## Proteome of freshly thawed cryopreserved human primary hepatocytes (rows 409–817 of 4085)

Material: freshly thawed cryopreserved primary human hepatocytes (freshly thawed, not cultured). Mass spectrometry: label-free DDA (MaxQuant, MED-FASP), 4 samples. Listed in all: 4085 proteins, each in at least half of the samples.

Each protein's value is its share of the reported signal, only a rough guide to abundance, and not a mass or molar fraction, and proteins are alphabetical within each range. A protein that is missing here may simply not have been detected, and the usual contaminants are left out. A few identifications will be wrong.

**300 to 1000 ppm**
  AARS1
  AASS
  ABCB11
  ACACB
  ACOT13
  ACSM5
  ACSS3
  ACTN1
  ADK
  AGXT2
  AKR7A2
  APEH
  ASGR1
  ATP1A1
  ATP2A2
  ATP5MF
  ATP5PB
  ATP5PD
  BPHL
  CAND1
  CCT2
  CCT3
  CCT4
  CCT5
  COPA
  CSE1L
  CYP2D6/CYP2D7
  CYP4F2
  DARS1
  DBT
  DDAH1
  DLD
  DYNC1H1
  EEF1D
  EIF3A
  EIF5A/EIF5AL1
  ERP44
  FDPS
  FKBP2
  GALE
  GAMT
  GCDH
  GDA
  GLO1
  GLYCTK
  GNPNAT1
  GSTZ1
  GUSB
  HDGF
  HINT1
  HINT2
  HNRNPA1/HNRNPA1L2/HNRNPA1L3
  HOGA1
  HSD17B11
  HSD17B12
  IMMT
  ISOC1
  IVD
  LONP1
  LRP1
  MCCC1
  MCCC2
  MGST1
  MLEC
  MSN
  MYO1B
  NAMPT
  NDRG2
  NDUFV1
  NPM1
  NQO2
  OGDH
  PABPC1
  PAICS
  PCYT2
  PDIA5
  PGLS
  PGRMC2
  PRKDC
  PSAP
  PSMD11
  RGN
  RPL11
  RPL14
  RPL15
  RPL17
  RPL18
  RPL5
  RPL6
  RPL7
  RPLP1
  RPS11
  RPS13
  RPS16
  RPS20
  RPS6
  RPS7
  SAR1B
  SCCPDH
  SEC23A
  SEC61A1
  SLC25A11
  SLC2A2
  SLC34A3
  SPR
  SPRYD4
  SPTBN2
  STOM
  SUOX
  SURF4
  TECR
  TLN1
  TRAP1
  TTC36
  TXNRD2
  UGT1A1
  UGT1A9/UGT1A8/UGT1A10
  UQCRC2
  WDR1
  XRCC6
  YWHAG

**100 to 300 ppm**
  A1CF
  AADAT
  ABCB10
  ABCC6
  ABHD10
  ACSM3
  ACSS2
  ACTR3
  ADHFE1
  ALDOC
  AMACR
  AMT
  ANPEP
  ANXA2/ANXA2P2
  ANXA7
  AP1B1
  AP2A2
  APEX1
  APOA1
  APOB
  APOL2
  ARCN1
  ARF4
  ARHGDIA
  ASPH
  ATAD3A
  ATIC
  ATP1B1
  ATP5ME
  ATP5MG
  BCKDHA
  BCKDHB
  C1QBP
  C8orf82
  CALD1
  CAP1
  CAPN1
  CAPNS1
  CARHSP1
  CBR3
  CBR4
  CCT6A
  CCT7
  CCT8
  CFL2
  CHDH
  CKAP4
  CLYBL
  CNPY2
  COASY
  COPB1
  COPB2
  COPE
  COX6C
  COX7A2
  CPNE3
  CTNNA1
  CTNNB1
  CTNND1
  CTSZ
  CYB5R1
  CYC1
  CYCS
  CYP2B6
  CYP3A5
  CYP4F11
  DAD1
  DAO
  DDB1
  DECR2
  DHCR24
  DHCR7
  DHRS7
  DHX9
  DIAPH1
  DNPEP
  DNPH1
  DPP3
  DSP
  EEF1B2
  EIF4G1
  EML4
  ENO3
  EPRS1
  ERGIC1
  ERLIN1
  ERLIN2
  ESYT1
  ETHE1
  EZR
  FAHD2A/FAHD2B
  FAM162A
  FECH
  FGG
  FKBP3
  FUOM
  GAA
  GALM
  GALT
  GC
  GCLC
  GCN1
  GGCX
  GLOD4
  GLS2
  GLUL
  GNAI2
  GNB2
  GSR
  GSS
  H1-0
  HACD3
  HDAC6
  HDHD3
  HMGB1
  HNMT
  HNRNPA0
  HNRNPC
  HNRNPD
  HNRNPH1
  HNRNPL
  HNRNPU
  HSD17B8
  ILF3
  ILVBL
  ITPR2
  JUP
  KPNB1
  KTN1
  LACTB
  LASP1
  LDHD
  LGALS1
  LGALS4
  LHPP
  LMAN2
  LMNB1
  LPCAT3
  LRRC59
  LTA4H
  MACROD1
  MAP4
  MATR3
  MCFD2
  MIA3
  MLYCD
  MMAB
  MPC2
  MTDH
  MVD
  MYDGF
  MYH10
  MYH14
  MYL12B
  MYL6
  NAPA
  NDUFA13
  NDUFA4
  NDUFA9
  NDUFB10
  NDUFS2
  NDUFS3
  NONO
  NUCB1
  NUDT5
  OGDHL
  ORM1
  PA2G4
  PAPSS2
  PCK1
  PDCD6IP
  PDHA1
  PDLIM5
  PDXK
  PEPD
  PHYH
  PNP
  PON2
  PON3
  PPA2
  PPP2R1A
  PRKAR2A
  PRODH2
  PRPS1
  PSMA2
  PSMA3
  PSMA4
  PSMA5
  PSMA6
  PSMB1
  PSMB2
  PSMB3
  PSMB6
  PSMB7
  PSMC5
  PSMC6
  PSMD2
  PTBP1
  PTPRF
  QARS1
  RAB14
  RAB1A
  RAB6A
  RAB7A
  RACK1
  RAD23B
  RAN
  RARS1
  RCN1
  RDH11
  RDX
  RETSAT
  RNH1
  RNPEP
  RPL10A
  RPL18A
  RPL19
  RPL21
  RPL22
  RPL23A
  RPL26/RPL26L1
  RPL27
  RPL28
  RPL29
  RPL32
  RPL35A
  RPL7A
  RPL8
  RPS10
  RPS12
  RPS14
  RPS15
  RPS17
  RPS18
  RPS23
  RPS26/RPS26P11
  RPS5
  RPS8
  RTN4
  SARS1
  SCARB2
  SCLY
  SDHC
  SEC61B
  SELENOO
  SERBP1
  SERPINA1
  SFPQ
  SFXN1
  SIGMAR1
  SLC25A15
  SLC25A4
  SLC37A4
  SLCO1B1
  SORBS2
  SQOR
  SRPRA
  SRPRB
  SRSF1
  ST13/ST13P5/ST13P4
  STARD10
  STAT3
  STBD1
  STIP1
  SYNCRIP
  TARS1
  TCP1
  TFR2
  THEM6
  TMED10
  TMEM205
  TOMM70
  TPP2
  TTC38
  TTPA
  TUBB8/TUBB8B
  UGGT1
  UGT1A3
  UQCRB
  UQCRQ
  USO1
  VARS1
  VCL
  VDAC2
  VTN
  XRCC5
  XYLB
  YWHAB